# ZNF551 (Zinc finger protein 551) in Homo sapiens

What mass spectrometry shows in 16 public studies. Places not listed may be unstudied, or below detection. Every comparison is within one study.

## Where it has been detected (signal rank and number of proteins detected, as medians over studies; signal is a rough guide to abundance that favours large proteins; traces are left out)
• induced pluripotent stem cells; no. 4100 of 8000 (3 studies, 3600 to 5000)
• Merkel cell carcinoma xenograft tumor (Homo sapiens with Mus musculus); no. 5900 of 11000 (1 study)

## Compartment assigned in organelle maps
• nucleus; NCI-H1975 cells, NCI-H727 cells

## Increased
• elesclomol with CuCl2 vs vehicle (DMSO) [human HT-1080 fibrosarcoma cells]: 1.5x (n=3)
• day 14 of neuronal differentiation vs undifferentiated iPSCs [human KOLF2.1J iPSCs differentiated into neurons in culture]: 5.2x (n=5)
• day 28 of neuronal differentiation vs undifferentiated iPSCs [human KOLF2.1J iPSCs differentiated into neurons in culture]: 4.7x (n=5)
• MPP8 knockout vs non-targeting control [human SK-N-BE2 neuroblastoma cells expressing Cas9]: 2.9x (n=3)

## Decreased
• gefitinib-resistant HCC827/GR vs parental HCC827 [human HCC827 lung adenocarcinoma cells]: 2.5x (n=3)
• PHD2 and GSTP1 double knockout vs control [human HT29 colorectal cancer cells]: quantified only in Control (n=3)
• day 7 of neuronal induction vs undifferentiated iPSCs [human iPSC-derived cells carrying doxycycline-inducible NGN2, cultured feeder-free]: quantified only in iPSC (n=3)
• day 17 of differentiation vs day 0 [human induced pluripotent stem cells differentiated into keratinocytes in culture]: 3.5x (n=5)

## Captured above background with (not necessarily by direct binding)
• TurboID-TRIM52 pull-down vs TurboID-EGFP pull-down, both with epoxomicin [streptavidin pull-downs of biotinylated proteins from human RKO cells expressing TurboID-TRIM52 vs streptavidin pull-downs of biotinylated proteins from human RKO cells expressing TurboID-EGFP]: 49x (n=3)

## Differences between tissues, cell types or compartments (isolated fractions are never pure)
• nucleus vs cytosol, resting cells [Homo sapiens CD4+ T cells]: 3.2x higher (n=3)

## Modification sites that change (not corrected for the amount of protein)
• K314 acetylation (Q7Z340): HDAC3 knockout with catalytically inactive HDAC3 vs wild type [human HAP1 cells]: 1.6x higher (n=3)
• S126 phosphorylation (Q7Z340): 10% serum (10 min) vs untreated [human DLD-1 cells]: 2.7x higher (n=4)
• S126 phosphorylation (Q7Z340): 10% serum (10 min) vs untreated [human ML-1 cells]: 19x higher (n=4)
• T125 phosphorylation (Q7Z340): 30 min anti-IgM stimulation vs unstimulated, both with DMSO solvent [human BL-2 Burkitt lymphoma cells]: 1.6x higher (n=2)